# NAPB – Beta-soluble NSF attachment protein, Bos taurus

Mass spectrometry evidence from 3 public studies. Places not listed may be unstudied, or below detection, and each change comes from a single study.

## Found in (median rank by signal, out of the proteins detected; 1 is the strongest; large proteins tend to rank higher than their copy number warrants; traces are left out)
* cerebral cortex; #160 of 1200 (1 study)
* arcuate nucleus; #660 of 4300 (1 study)

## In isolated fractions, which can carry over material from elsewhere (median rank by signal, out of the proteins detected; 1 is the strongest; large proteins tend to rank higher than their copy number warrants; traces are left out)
* rod outer segments, membranes; #720 of 2900 (1 study)